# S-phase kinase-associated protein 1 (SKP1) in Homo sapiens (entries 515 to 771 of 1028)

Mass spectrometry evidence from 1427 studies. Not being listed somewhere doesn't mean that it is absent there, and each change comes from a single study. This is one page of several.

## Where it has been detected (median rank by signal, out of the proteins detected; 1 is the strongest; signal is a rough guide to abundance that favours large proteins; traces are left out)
• tonsil | #970 of 3600 (2 studies, 810 to 1100)
• acute myeloid leukemia cells | #1100 of 4300 (1 study)
• organotypic epidermis | #1300 of 6700 (1 study)
• AsPC-1 cells | #1000 of 4000 (3 studies, 630 to 1100)
• nucleus pulposus | #470 of 830 (1 study)
• bronchoalveolar lavage fluid | #710 of 1900 (4 studies, 340 to 2700)
• coronary artery smooth muscle cells | #980 of 3600 (2 studies, 930 to 1000)
• induced regulatory T cells | #970 of 3500 (1 study)
• HUVEC | #1300 of 6000 (7 studies, 740 to 4100)
• iPSC-derived cardiac cells | #1400 of 6800 (1 study)
• Huh7 cells (Homo sapiens with Severe acute respiratory syndrome coronavirus 2) | #1300 of 5900 (2 studies, 450 to 2100)
• medulloblastoma | #1400 of 7700 (2 studies, 590 to 2300)
• CD34+ bone marrow cells | #1100 of 4100 (1 study)
• tear fluid | #900 of 3000 (5 studies, 350 to 1200)
• activated CD4+ T cells | #970 of 3400 (1 study)
• trigeminal ganglion | #790 of 2300 (1 study)
• MDA-MB-468 cells | #1200 of 5600 (5 studies, 770 to 1400)
• pancreatic tumor epithelium | #940 of 3200 (1 study)
• nasal epithelium ALI culture | #1100 of 4300 (1 study)
• pancreatic ductal adenocarcinoma cells | #630 of 1400 (1 study)
• brown adipocytes | #920 of 3100 (1 study)
• VCaP cells | #1300 of 6300 (2 studies, 1000 to 1600)
• COR-L24 cells | #1600 of 8500 (1 study)
• lymphoblastoid cells | #1000 of 3600 (2 studies, 610 to 1400)
• peripheral blood mononuclear cells | #1300 of 5900 (5 studies, 710 to 2000)
• OE19 cells | #970 of 3200 (1 study)
• B-ALL cells | #730 of 1800 (1 study)
• left ventricle | #1200 of 5000 (5 studies, 610 to 1300)
• HSMM-C3 cells | #1100 of 4100 (1 study)
• bone marrow leukemic blasts | #800 of 2200 (1 study)
• colorectal adenoma | #1200 of 5200 (2 studies, 1100 to 1400)
• 3D intestinal model | #560 of 1100 (1 study)
• limbal epithelial stem cells | #1100 of 4100 (1 study)
• dermal fibroblasts | #1300 of 5700 (7 studies, 720 to 2600)
• nasal epithelium ALI culture (Homo sapiens with Severe acute respiratory syndrome coronavirus 2) | #1100 of 4300 (1 study)
• LM2 cells | #1500 of 7400 (1 study)
• UMRC-2 cells | #850 of 2400 (1 study)
• menstrual blood-derived mesenchymal stem cells | #620 of 1300 (1 study)
• NCI-H1650 cells | #1000 of 3300 (1 study)
• macrophages | #1100 of 3900 (1 study)
• hepatocyte spheroids | #980 of 3200 (3 studies, 760 to 1200)
• SK-N-SH cells (Homo sapiens with Japanese encephalitis virus) | #980 of 3200 (1 study)
• HCCLM3 cells | #1300 of 5800 (1 study)
• iris | #920 of 2800 (1 study)
• peripheral blood AML blasts | #1300 of 5500 (1 study)
• EGI-1 cells | #1300 of 5800 (1 study)
• pancreatic neuroendocrine neoplasm | #1500 of 7000 (1 study)
• upper respiratory tract swabs (Homo sapiens with Severe acute respiratory syndrome coronavirus 2) | #610 of 1200 (1 study)
• mural thrombus | #730 of 1700 (1 study)
• pancreatic tumor | #1300 of 5100 (4 studies, 580 to 1600)
• Panc 10.05 cells | #1300 of 5500 (1 study)
• NP/inner annulus fibrosus | #560 of 990 (1 study)
• RPE1 cells | #1100 of 3800 (4 studies, 680 to 2800)
• NCI-H2030 cells | #1300 of 5600 (2 studies, 580 to 2100)
• 293T cells | #1300 of 5400 (2 studies, 840 to 1800)
• transplanted colon organoids | #1200 of 4700 (1 study)
• anterior lens capsule | #1300 of 5500 (1 study)
• craniopharyngioma | #1100 of 3600 (1 study)
• RKO cells | #1300 of 5600 (8 studies, middle half 730 to 2100)
• RPTEC/TERT1 cells | #1000 of 3300 (2 studies, 960 to 1100)
• femoral artery | #1100 of 3600 (1 study)
• kidney tubulointerstitium | #1500 of 6800 (1 study)
• hippocampal graft (Homo sapiens with Mus musculus) | #1600 of 7600 (1 study)
• H4 neuroglioma cells | #1100 of 3500 (1 study)
• skin | #1000 of 3400 (11 studies, middle half 930 to 1100)
• alveolar type 2 epithelial cells | #910 of 2600 (1 study)
• 786-O cells | #780 of 1900 (2 studies, 720 to 840)
• lung | #1000 of 3400 (9 studies, middle half 850 to 1200)
• CD8+ T cell clones | #960 of 2800 (1 study)
• platelets | #1100 of 3500 (4 studies, 1000 to 1900)
• MCF7 and T47D cells | #1600 of 7400 (1 study)
• HPAC cells | #890 of 2400 (3 studies, 760 to 1800)
• PL45 cells | #910 of 2500 (1 study)
• monocytes | #1000 of 3000 (3 studies, 790 to 1200)
• naive B cells | #1100 of 3300 (2 studies)
• esophagus | #1200 of 4600 (4 studies, 880 to 1600)
• SCC61 cells | #1100 of 3300 (1 study)
• bone marrow stromal stem cells | #1100 of 3700 (1 study)
• Huh7 cells (Homo sapiens with SARS coronavirus) | #1500 of 6500 (1 study)
• H4 cells | #1300 of 5100 (1 study)
• dermal lymphatic endothelial cells | #1300 of 4600 (1 study)
• iPSC-derived macrophages | #1300 of 4500 (4 studies, 1000 to 3100)
• iPS cells | #1200 of 3800 (4 studies, 1100 to 1200)
• kidney cortex | #1300 of 4600 (2 studies, 1100 to 1400)
• KCNR cells | #1700 of 8700 (1 study)
• DKFZ-BT40 cells | #1400 of 5600 (1 study)
• glomeruli | #1200 of 3800 (2 studies, 1100 to 1300)
• Caki-1 cells | #990 of 2800 (2 studies, 710 to 1300)
• thyroid gland | #1200 of 4100 (2 studies, 810 to 1600)
• MO3.13 cells | #810 of 1800 (4 studies, 630 to 1300)
• HFF-1 cells | #1300 of 4700 (4 studies, 1000 to 2100)
• blood platelets | #960 of 2600 (4 studies, 760 to 1600)
• HPAF-II cells | #1200 of 3800 (2 studies)
• cerebrospinal fluid | #700 of 1300 (5 studies, 440 to 1100)
• testicular peritubular cells | #970 of 2600 (2 studies, 740 to 1200)
• HaCaT cells | #1100 of 3200 (8 studies, middle half 800 to 1200)
• iPSC-derived neurons | #1600 of 6800 (6 studies, 380 to 4700)
• colon organoids | #1100 of 3300 (3 studies, 200 to 2300)
• embryoid bodies | #1600 of 7200 (1 study)
• Capan-2 cells | #950 of 2400 (3 studies, 660 to 1000)
• PC-3 and PC-3M cells | #990 of 2600 (1 study)
• MKL-1 cells (Homo sapiens with Merkel cell polyomavirus) | #1200 of 3900 (1 study)
• fibroblasts | #1500 of 5700 (6 studies, 840 to 2200)
• placenta | #780 of 1600 (3 studies, 430 to 800)
• perirhinal cortex | #1400 of 4900 (1 study)
• fibroblasts (Homo sapiens with Human betaherpesvirus 5) | #1600 of 6900 (1 study)
• lung tumor | #1300 of 4700 (5 studies, 990 to 1400)
• Calu-3 cells (Homo sapiens with Severe acute respiratory syndrome coronavirus 2) | #1700 of 7400 (3 studies, 510 to 2400)
• SNU-475 cells | #620 of 1000 (1 study)
• BT40 cells | #1300 of 4600 (1 study)
• neutrophils | #1100 of 2900 (5 studies, 710 to 1400)
• HPDE cells | #990 of 2500 (1 study)
• hepatic stellate cells | #1600 of 6400 (1 study)
• skeletal muscle | #1000 of 2700 (10 studies, middle half 860 to 1200)
• gingiva | #750 of 1400 (1 study)
• HEK293T cells (Homo sapiens with Human immunodeficiency virus 1) | #590 of 890 (1 study)
• Hs 578T cells | #1500 of 5800 (1 study)
• THP-1 macrophages (Homo sapiens with Vaccinia virus) | #1700 of 7200 (1 study)
• breast | #1000 of 2600 (3 studies, 620 to 1400)
• colon | #1300 of 4300 (6 studies, 820 to 3200)
• CuFi-5 cells | #1200 of 3700 (1 study)
• uterosacral ligament | #590 of 870 (1 study)
• RH36 cells | #1300 of 4300 (1 study)
• WaGa cells (Homo sapiens with Merkel cell polyomavirus) | #1300 of 4200 (1 study)
• SK-N-BE(2) cells | #1600 of 6600 (2 studies, 980 to 2300)
• BT12 cells | #980 of 2400 (1 study)
• DKFZ-BT66 cells | #1500 of 5700 (1 study)
• lens | #640 of 980 (1 study)
• ocular surface | #810 of 1600 (1 study)
• HFFF2 cells (Homo sapiens with Human betaherpesvirus 5) | #1700 of 6800 (1 study)
• 293T cells (Homo sapiens with Severe acute respiratory syndrome coronavirus 2) | #1800 of 7600 (1 study)
• CFPAC-1 cells | #950 of 2200 (2 studies, 790 to 1100)
• TIG-3 cells | #1700 of 6700 (1 study)
• glioblastoma stem cells | #1100 of 2900 (2 studies, 910 to 1300)
• colon goblet cells | #1700 of 6800 (1 study)
• Tig120 fibroblasts | #1200 of 3500 (1 study)
• proximal tubular epithelial cells | #1700 of 6400 (1 study)
• brain organoids (Homo sapiens with Oropouche virus) | #1500 of 5200 (1 study)
• T-REx-293 cells | #1800 of 7100 (2 studies, 600 to 2900)
• SNU-387 cells | #1700 of 6300 (2 studies, 530 to 2800)
• RERF-LC-KJ cells | #1200 of 3300 (1 study)
• OKF6/TERT1 cells | #1300 of 4100 (1 study)
• appendix | #940 of 2000 (1 study)
• infected red blood cells (Plasmodium falciparum with Homo sapiens) | #920 of 1900 (1 study)
• differentiated neural progenitor cells | #1600 of 5900 (1 study)
• RMG-1 cells | #1100 of 2500 (1 study)
• SU-DIPGXIII cells | #1100 of 2600 (1 study)
• liver | #1400 of 4700 (20 studies, middle half 1200 to 1900)
• ascending colon | #1000 of 2300 (1 study)
• jejunal mucosa | #1700 of 6400 (1 study)
• SU.86.86 cells | #1900 of 7900 (1 study)
• NCM460 cells | #780 of 1300 (1 study)
• HFFF-TERT fibroblasts (Homo sapiens with Human betaherpesvirus 5) | #1800 of 7000 (2 studies, 1100 to 2500)
• SCaBER cells | #1600 of 5400 (1 study)
• 2102Ep cells | #1200 of 3200 (1 study)
• intestine | #990 of 2200 (1 study)
• WM-266-4 cells | #1100 of 2500 (1 study)
• SiHa cells | #810 of 1400 (1 study)
• HFF-1 cells (Homo sapiens with Human betaherpesvirus 5) | #1500 of 5100 (1 study)
• pancreatic tumor stroma | #950 of 1900 (1 study)
• tumor | #1700 of 6200 (1 study)
• adipose tissue mast cells | #1200 of 3000 (1 study)
• ileum | #1300 of 3500 (1 study)
• cortical organoids | #1500 of 4800 (5 studies, 460 to 2100)
• CD4+CCR6+ T cells | #1500 of 5000 (1 study)
• CHME3 cells | #1400 of 3800 (1 study)
• honeycomb cyst airway | #1300 of 3500 (1 study)
• visceral adipose tissue | #1000 of 2000 (2 studies, 800 to 1200)
• liver spheroids | #1700 of 5900 (1 study)
• heart left ventricle | #1200 of 3100 (5 studies, 820 to 1700)
• SW620 cells | #1800 of 6500 (5 studies, 740 to 2400)
• testis | #1700 of 5700 (1 study)
• pleura | #1700 of 5500 (1 study)
• HFFF2 cells | #1800 of 6700 (1 study)
• breast cell lines | #1100 of 2300 (1 study)
• bone marrow plasma cells | #1600 of 4900 (2 studies, 760 to 2400)
• carotid atherosclerotic plaque | #1300 of 3000 (2 studies, 770 to 1800)
• kidney | #1300 of 3100 (8 studies, middle half 990 to 1700)
• jejunal enteroids | #1900 of 6700 (1 study)
• muscle-tendon tissue | #1300 of 3000 (1 study)
• regulatory T cells | #1300 of 3100 (1 study)
• mammary epithelial and breast cancer cell lines | #1500 of 4300 (1 study)
• cortical neurons | #1100 of 2200 (1 study)
• lung adenocarcinoma cells | #2000 of 7100 (2 studies, 690 to 3300)
• retinal pigment epithelium | #2000 of 7100 (1 study)
• HFF-1 cells (Homo sapiens with Monkeypox virus) | #1300 of 3000 (1 study)
• jejunal enterocytes | #1900 of 6200 (1 study)
• N/TERT-1 keratinocytes | #2000 of 6900 (1 study)
• Burkitt lymphoma tumor | #1600 of 4900 (1 study)
• VM-Cub-1 cells | #1200 of 2400 (1 study)
• dermal interstitial fluid | #850 of 1300 (1 study)
• Ishikawa cells | #1800 of 5400 (2 studies, 910 to 2600)
• OCI cells | #1300 of 2900 (1 study)
• KYSE-270 cells | #2200 of 8300 (1 study)
• conventional CD4+ T cells | #1300 of 3000 (1 study)
• CD8+ T cells | #1200 of 2400 (4 studies, 890 to 1300)
• iPSC-derived cortical neurons | #1800 of 5500 (2 studies, 660 to 3000)
• AML blasts | #1900 of 5800 (2 studies, 1200 to 2500)
• skin mast cells | #1300 of 2900 (1 study)
• MKN cells | #1200 of 2200 (1 study)
• CA1 region of hippocampus | #1800 of 5300 (1 study)
• soleus muscle | #1700 of 4700 (2 studies, 1600 to 1700)
• primary hepatocytes | #1700 of 4900 (3 studies, 1100 to 2600)
• epidermis | #1200 of 2300 (3 studies, 570 to 1200)
• hTERT-BJ-5ta fibroblasts | #1200 of 2300 (1 study)
• fibroblasts (Homo sapiens with Murine respirovirus) | #2100 of 7300 (1 study)
• MEL202 R625G-DEG cells | #2200 of 7900 (1 study)
• seminal vesicle | #1100 of 1800 (1 study)
• left ventricle myocardium | #1300 of 2700 (3 studies, 330 to 1500)
• stem cell-derived islets | #1700 of 4700 (1 study)
• skull bone marrow | #1700 of 4300 (1 study)
• peripheral blood leukocytes | #1600 of 4100 (1 study)
• KM12C cells | #2100 of 6800 (1 study)
• C-28/I2 cells | #1600 of 3800 (1 study)
• medulloblastoma tumor | #2300 of 8300 (1 study)
• hepatocytes | #1500 of 3500 (7 studies, 1100 to 1800)
• rectal cancer | #1600 of 4000 (1 study)
• nasal mucosa | #1700 of 4000 (1 study)
• astrocytes (Homo sapiens with Severe acute respiratory syndrome coronavirus 2) | #2000 of 5600 (1 study)
• NUGC cells | #1300 of 2200 (1 study)
• foreskin fibroblasts | #1400 of 3000 (3 studies, 1400 to 1500)
• skeletal muscle fibers | #1200 of 2200 (5 studies, 710 to 1500)
• PeTa cells | #1600 of 3700 (1 study)
• metastatic tumor | #1200 of 2100 (1 study)
• TT cells | #2400 of 8100 (1 study)
• sonicate fluid | #1400 of 2700 (1 study)
• decidua | #1200 of 1900 (1 study)
• VL-17A cells | #2100 of 6100 (1 study)
• MUTZ-3 cells | #1700 of 4200 (1 study)
• left atrial appendage | #1300 of 2200 (1 study)
• NCI-H660 cells | #2600 of 9500 (1 study)
• spleen | #1500 of 3200 (1 study)
• endothelial cells | #1800 of 4300 (1 study)
• adrenal medulla | #1300 of 2400 (1 study)
• CD3+ T cells | #1500 of 3100 (1 study)
• olfactory neuroepithelial cells | #1500 of 2900 (1 study)
• ventricular zone | #1400 of 2600 (1 study)
• exocrine pancreas parenchyma | #1400 of 2500 (1 study)
• cytotrophoblast progenitor cells | #1500 of 2900 (1 study)
• podocytes | #1400 of 2400 (1 study)
• cortical plate | #1400 of 2600 (1 study)
• fibroblastic foci | #1500 of 2700 (1 study)
• amniotic fluid cells | #1200 of 1800 (3 studies, 1100 to 1400)
• 1411H cells | #1300 of 2100 (1 study)
• HK-2 cells | #1900 of 4600 (2 studies, 950 to 2900)
• pancreas | #1500 of 2600 (5 studies, 890 to 1700)
• B cells | #1900 of 4400 (2 studies, 1100 to 2800)
• metastatic pancreatic ductal adenocarcinoma tumor | #2400 of 7000 (1 study)
• urothelial tumor cells | #1800 of 3700 (1 study)
• heart | #1500 of 2800 (5 studies, 680 to 2000)
• small airway | #1500 of 2600 (1 study)
• placental villi (Homo sapiens with Zika virus) | #1700 of 3200 (1 study)
• NCI-H292 cells | #1300 of 2000 (1 study)
• ABC-1 cells | #1800 of 3300 (1 study)
• OMM2.3 cells | #1800 of 3300 (1 study)
• pelvis bone marrow | #2300 of 5500 (1 study)
• monocyte-derived dendritic cells | #1400 of 2100 (1 study)